Proteins near a Myomaker 3M mutant in differentiating mouse myoblasts, by APEX2 proximity labeling [1-234 of 702]

Myomaker is a membrane protein required for myoblast fusion. Mouse myoblasts expressing a mutant form of Myomaker, designated 3M, fused to the biotinylating peroxidase APEX2 were placed in differentiation medium, which induces fusion. Streptavidin captures after the labeling reaction were compared with captures from cells not subjected to labeling.

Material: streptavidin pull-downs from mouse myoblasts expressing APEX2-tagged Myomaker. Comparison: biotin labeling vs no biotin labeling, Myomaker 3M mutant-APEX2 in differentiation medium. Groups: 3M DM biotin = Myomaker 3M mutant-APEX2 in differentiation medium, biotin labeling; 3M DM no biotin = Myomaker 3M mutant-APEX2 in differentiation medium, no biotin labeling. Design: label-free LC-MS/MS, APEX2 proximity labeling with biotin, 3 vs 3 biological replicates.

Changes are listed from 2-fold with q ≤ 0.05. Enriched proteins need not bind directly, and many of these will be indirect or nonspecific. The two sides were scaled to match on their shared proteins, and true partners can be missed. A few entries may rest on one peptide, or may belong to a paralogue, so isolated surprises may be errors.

Of 3467 proteins compared, 702 were enriched.

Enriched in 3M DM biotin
symbol	description	fold change	q
Mydgf	Myeloid-derived growth factor	770x	1e-06
Ssc5d	Soluble scavenger receptor cysteine-rich domain-containing protein SSC5D	440x	6e-06
Abi1	Abl interactor 1	430x	3e-05
Calu	Calumenin	380x	2e-07
Tgfb3	Transforming growth factor beta-3 proprotein	270x	9e-06
Ckap4	Cytoskeleton-associated protein 4	210x	9e-08
Notch2	Neurogenic locus notch homolog protein 2	200x	9e-05
Rcn1	Reticulocalbin-1	180x	9e-07
Rcn2	Reticulocalbin-2	160x	3e-05
Npnt	Nephronectin	150x	3e-05
Col3a1	Collagen alpha-1(III) chain	140x	4e-05
Col12a1	Collagen alpha-1(XII) chain	140x	4e-06
Fstl1	Follistatin-related protein 1	130x	0.0006
Mia3	Transport and Golgi organization protein 1 homolog	120x	1e-06
Erp29	Endoplasmic reticulum resident protein 29	120x	5e-05
Itga5	Integrin alpha-5	110x	0.0003
Fbn1	Fibrillin-1	110x	7e-05
Ptgs2	Prostaglandin G/H synthase 2	100x	2e-05
Tmem43	Transmembrane protein 43	100x	4e-06
Lrpap1	Alpha-2-macroglobulin receptor-associated protein	100x	4e-07
Ltbp3	Latent-transforming growth factor beta-binding protein 3	96x	6e-05
Mpc1	Mitochondrial pyruvate carrier 1	95x	0.0003
P4ha2	Prolyl 4-hydroxylase subunit alpha-2	94x	9e-05
P4ha1	Prolyl 4-hydroxylase subunit alpha-1	90x	6e-07
Itgb5	Integrin beta-5	88x	7e-05
Col5a1	Collagen alpha-1(V) chain	88x	9e-08
Adam10	Disintegrin and metalloproteinase domain-containing protein 10	88x	9e-05
Ttc17	Tetratricopeptide repeat protein 17	87x	5e-06
Pdia4	Protein disulfide-isomerase A4	83x	9e-06
Pofut2	GDP-fucose protein O-fucosyltransferase 2	82x	9e-06
C1qtnf3	Complement C1q tumor necrosis factor-related protein 3	82x	4e-06
Igf2r	Cation-independent mannose-6-phosphate receptor	80x	3e-07
Uggt1	UDP-glucose:glycoprotein glucosyltransferase 1	78x	8e-07
Thbs2	Thrombospondin-2	74x	5e-06
Atf6	Cyclic AMP-dependent transcription factor ATF-6 alpha	73x	6e-06
Il6st	Interleukin-6 receptor subunit beta	71x	0.0002
Cnpy3	Protein canopy homolog 3	71x	0.002
Asph	Aspartyl/asparaginyl beta-hydroxylase	68x	0.0002
Col14a1	Collagen alpha-1(XIV) chain	67x	9e-07
Itpr2	Inositol 1,4,5-trisphosphate-gated calcium channel ITPR2	66x	9e-05
Sigmar1	Sigma non-opioid intracellular receptor 1	64x	7e-05
Ecm1	Extracellular matrix protein 1	64x	1e-05
Lamc1	Laminin subunit gamma-1	61x	4e-06
Lrrc17	Leucine-rich repeat-containing protein 17	60x	0.005
Crlf1	Cytokine receptor-like factor 1	59x	2e-05
Adamts5	A disintegrin and metalloproteinase with thrombospondin motifs 5	58x	0.0004
Ccdc47	PAT complex subunit CCDC47	56x	5e-05
Lamb2	Laminin subunit beta-2	55x	1e-06
Pxdn	Peroxidasin homolog	55x	0.0004
Cep170	Centrosomal protein of 170 kDa	55x	9e-05
Lamb1	Laminin subunit beta-1	55x	3e-06
Islr	Immunoglobulin superfamily containing leucine-rich repeat protein	54x	6e-05
Cacna2d1	Voltage-dependent calcium channel subunit alpha-2/delta-1	54x	0.008
Fkbp10	Peptidyl-prolyl cis-trans isomerase FKBP10	52x	4e-07
Itgb1	Integrin beta-1	51x	5e-07
Bmp1	Bone morphogenetic protein 1	47x	4e-06
Nucb1	Nucleobindin-1	46x	6e-05
Loxl1	Lysyl oxidase homolog 1	45x	2e-05
Gpc1	Glypican-1	44x	9e-06
Ganab	Neutral alpha-glucosidase AB	44x	2e-06
Txndc5	Thioredoxin domain-containing protein 5	44x	7e-06
Cd151	CD151 antigen	43x	0.001
Selenof	Selenoprotein F	42x	0.0002
Dnajb12	DnaJ homolog subfamily B member 12	39x	2e-05
Tpp1	Tripeptidyl-peptidase 1	39x	0.01
Fbln2	Fibulin-2	38x	0.02
Pbxip1	Pre-B-cell leukemia transcription factor-interacting protein 1	38x	3e-06
Col1a2	Collagen alpha-2(I) chain	38x	9e-05
Sparc	SPARC	36x	9e-06
Plod2	Procollagen-lysine,2-oxoglutarate 5-dioxygenase 2	36x	2e-06
Manf	Mesencephalic astrocyte-derived neurotrophic factor	36x	4e-06
Wnk1	Serine/threonine-protein kinase WNK1	36x	0.001
Slc12a2	Solute carrier family 12 member 2	36x	6e-05
Erp44	Endoplasmic reticulum resident protein 44	35x	4e-05
Itgav	Integrin alpha-V	35x	2e-05
Lmf1	Lipase maturation factor 1	35x	0.0001
Cd109	CD109 antigen	35x	0.02
Ogn	Mimecan	35x	6e-06
Olfml2b	Olfactomedin-like protein 2B	34x	0.001
Psap	Prosaposin	34x	5e-06
Chid1	Chitinase domain-containing protein 1	34x	0.002
Lemd3	Inner nuclear membrane protein Man1	34x	8e-06
Mlec	Malectin	33x	2e-06
Egfr	Epidermal growth factor receptor	32x	0.0001
P3h1	Prolyl 3-hydroxylase 1	32x	3e-05
Itga7	Integrin alpha-7	32x	5e-06
Stim1	Stromal interaction molecule 1	32x	0.004
Itga3	Integrin alpha-3	32x	1e-05
Dnajc16	DnaJ homolog subfamily C member 16	31x	0.0002
Pdia6	Protein disulfide-isomerase A6	31x	4e-07
Slc25a15	Mitochondrial ornithine transporter 1	30x	0.0002
Tmem131	Transmembrane protein 131	29x	0.0009
Ssr1	Translocon-associated protein subunit alpha	29x	6e-05
Plxna1	Plexin-A1	28x	0.0002
Edem2	ER degradation-enhancing alpha-mannosidase-like protein 2	28x	0.0002
Ccn1	CCN family member 1	28x	0.0002
Scarb2	Lysosome membrane protein 2	28x	9e-05
Pnpla7	Patatin-like phospholipase domain-containing protein 7	27x	0.0005
Emilin2	EMILIN-2	27x	0.02
Brinp3	BMP/retinoic acid-inducible neural-specific protein 3	27x	5e-06
Lrp1	Prolow-density lipoprotein receptor-related protein 1	26x	2e-06
Tmed10	Transmembrane emp24 domain-containing protein 10	26x	3e-06
Txndc15	Thioredoxin domain-containing protein 15	26x	0.008
Cdh2	Cadherin-2	25x	0.0002
Poglut1	Protein O-glucosyltransferase 1	25x	7e-06
Itfg1	T-cell immunomodulatory protein	25x	0.0002
Txndc12	Thioredoxin domain-containing protein 12	25x	0.003
Gba1	Lysosomal acid glucosylceramidase	25x	0.0009
Ptgs1	Prostaglandin G/H synthase 1	24x	5e-07
Gpx8	Probable glutathione peroxidase 8	24x	1e-05
Edem3	ER degradation-enhancing alpha-mannosidase-like protein 3	24x	3e-05
Mxra8	Matrix remodeling-associated protein 8	23x	4e-05
Tor1aip1	Torsin-1A-interacting protein 1	23x	5e-06
Cnpy4	Protein canopy homolog 4	23x	2e-05
P4hb	Protein disulfide-isomerase	23x	3e-06
Fut11	GDP-fucose protein O-fucosyltransferase 4	23x	0.0002
Megf8	Multiple epidermal growth factor-like domains protein 8	21x	0.003

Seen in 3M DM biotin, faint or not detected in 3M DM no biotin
gene	description	replicates detected
Col6a2	Collagen alpha-2(VI) chain	3/3
Creld2	Protein disulfide isomerase Creld2	3/3
Fkbp7	Peptidyl-prolyl cis-trans isomerase FKBP7	3/3
Dag1	Dystroglycan 1	3/3
Creld1	Protein disulfide isomerase Creld1	3/3
Mia2	Melanoma inhibitory activity protein 2	3/3
Cd82	CD82 antigen	3/3
Ext2	Exostosin-2	3/3
Masp1	Mannan-binding lectin serine protease 1	3/3
Colec12	Collectin-12	3/3
Ogfod3	2-oxoglutarate and iron-dependent oxygenase domain-containing protein 3	3/3
Mcfd2	Multiple coagulation factor deficiency protein 2 homolog	3/3
Tmem259	Membralin	3/3
Nr0b1	Nuclear receptor subfamily 0 group B member 1	3/3
Tor1aip2	Torsin-1A-interacting protein 2	3/3
Cd34	Hematopoietic progenitor cell antigen CD34	3/3
Plch1	1-phosphatidylinositol 4,5-bisphosphate phosphodiesterase eta-1	3/3
Man2b1	Lysosomal alpha-mannosidase	3/3
Heg1	Protein HEG homolog 1	3/3
Slc44a2	Choline transporter-like protein 2	3/3
Chrnb1	Acetylcholine receptor subunit beta	3/3
Asah1	Acid ceramidase	3/3
Mei1	Meiosis inhibitor protein 1	3/3
Gns	N-acetylglucosamine-6-sulfatase	3/3
Slc39a6	Zinc transporter ZIP6	3/3
Notch1	Neurogenic locus notch homolog protein 1	3/3
Rnf170	E3 ubiquitin-protein ligase RNF170	3/3
Kct2	Keratinocyte-associated transmembrane protein 2	3/3
Txndc16	Thioredoxin domain-containing protein 16	3/3
Emc10	ER membrane protein complex subunit 10	3/3
Mgrn1	E3 ubiquitin-protein ligase MGRN1	3/3
Atf6b	Cyclic AMP-dependent transcription factor ATF-6 beta	3/3
Vasp	Vasodilator-stimulated phosphoprotein	3/3
Sod3	Extracellular superoxide dismutase [Cu-Zn]	3/3
Sgcg	Gamma-sarcoglycan	3/3
Glg1	Golgi apparatus protein 1	3/3
Gusb	Beta-glucuronidase	3/3
Bri3bp	BRI3-binding protein	3/3
Kcnh7	Voltage-gated inwardly rectifying potassium channel KCNH7	3/3
Vkorc1	Vitamin K epoxide reductase complex subunit 1	3/3
Adam19	Disintegrin and metalloproteinase domain-containing protein 19	3/3
Btd	Biotinidase	3/3
Gfra1	GDNF family receptor alpha-1	3/3
Sulf1	Extracellular sulfatase Sulf-1	3/3
Mttp	Microsomal triglyceride transfer protein large subunit	3/3
Col8a1	Collagen alpha-1(VIII) chain	3/3
B2m	Beta-2-microglobulin	3/3
Lemd2	LEM domain-containing protein 2	3/3
Map1lc3a	Microtubule-associated protein 1 light chain 3 alpha	3/3
Grn	Progranulin	3/3
Crispld2	Cysteine-rich secretory protein LCCL domain-containing 2	3/3
Fbln5	Fibulin-5	3/3
Nedd4l	E3 ubiquitin-protein ligase NEDD4-like	3/3
Ptgfrn	Prostaglandin F2 receptor negative regulator	3/3
Ptk7	Inactive tyrosine-protein kinase 7	3/3
Dnase2	Deoxyribonuclease-2-alpha	3/3
Ctsl	Procathepsin L	3/3
Itga6	Integrin alpha-6	3/3
Olfm1	Noelin	3/3
H2-K1	H-2 class I histocompatibility antigen, K-K alpha chain	3/3
Ccser2	Serine-rich coiled-coil domain-containing protein 2	3/3
Igdcc4	Immunoglobulin superfamily DCC subclass member 4	3/3
Pla2g12a	Group XIIA secretory phospholipase A2	3/3
Cyb5d2	Neuferricin	3/3
Usp29	Ubiquitin carboxyl-terminal hydrolase 29	3/3
Tmbim1	Protein lifeguard 3	3/3
Ppt1	Palmitoyl-protein thioesterase 1	3/3
Tspan14	Tetraspanin-14	3/3
Cpe	Carboxypeptidase E	3/3
Tex261	Protein TEX261	3/3
Tusc3	Dolichyl-diphosphooligosaccharide--protein glycosyltransferase subunit TUSC3	3/3
Fst	Follistatin	3/3
Ggh	Gamma-glutamyl hydrolase	3/3
Fzd2	Frizzled-2	3/3
Rps6kb2	Ribosomal protein S6 kinase beta-2	3/3
Notch3	Neurogenic locus notch homolog protein 3	3/3
Tpm4	Tropomyosin alpha-4 chain	3/3
Dock10	Dedicator of cytokinesis protein 10	3/3
Naga	Alpha-N-acetylgalactosaminidase	3/3
Dcbld2	Discoidin, CUB and LCCL domain-containing protein 2	3/3
Klc2	Kinesin light chain 2	3/3
Col4a3	Collagen alpha-3(IV) chain	3/3
Atrn	Attractin	3/3
Cobll1	Cordon-bleu protein-like 1	3/3
Brix1	Ribosome biogenesis protein BRX1 homolog	3/3
Ankrd46	Ankyrin repeat domain-containing protein 46	3/3
Tmem30a	Cell cycle control protein 50A	3/3
Olfml3	Olfactomedin-like protein 3	3/3
Loxl2	Lysyl oxidase homolog 2	3/3
Acp2	Lysosomal acid phosphatase	3/3
Kif20a	Kinesin-like protein KIF20A	3/3
Stn1	CST complex subunit STN1	3/3
Tmem119	Transmembrane protein 119	3/3
Twsg1	Twisted gastrulation protein homolog 1	3/3
Gas6	Growth arrest-specific protein 6	3/3
Smim14	Small integral membrane protein 14	3/3
Dgcr2	Integral membrane protein DGCR2/IDD	3/3
Evc2	Limbin	3/3
Slc35c2	Solute carrier family 35 member C2	3/3
Fam20a	Pseudokinase FAM20A	3/3
Tmem131l	Transmembrane protein 131-like	3/3
Lrig3	Leucine-rich repeats and immunoglobulin-like domains protein 3	3/3
Evi2a	Protein EVI2A	3/3
Myg1	MYG1 exonuclease	3/3
H1.8	Histone H1.8	3/3
Efemp2	EGF-containing fibulin-like extracellular matrix protein 2	3/3
Cst3	Cystatin-C	3/3
Pkd2	Polycystin-2	3/3
Itm2c	Integral membrane protein 2C	3/3
Pip5k1a	Phosphatidylinositol 4-phosphate 5-kinase type-1 alpha	3/3
Ptprk	Receptor-type tyrosine-protein phosphatase kappa	3/3
Rap2a	Ras-related protein Rap-2a	3/3
Vcam1	Vascular cell adhesion protein 1	3/3
Itpr1	Inositol 1,4,5-trisphosphate-gated calcium channel ITPR1	3/3
Pla1a	Phospholipase A1 member A	3/3
Tmcc3	Transmembrane and coiled-coil domain protein 3	3/3
Tm2d2	TM2 domain-containing protein 2	3/3

Secretory-pathway cargo and endoplasmic reticulum proteins lead the list, including collagens III and XII, fibrillin-1, nephronectin, reticulocalbins and prolyl 4-hydroxylases. Surface proteins such as integrins alpha-5 and beta-5 and the protease ADAM10 are also enriched. Proximity labeling reports neighbours of an overexpressed bait, not confirmed interactions.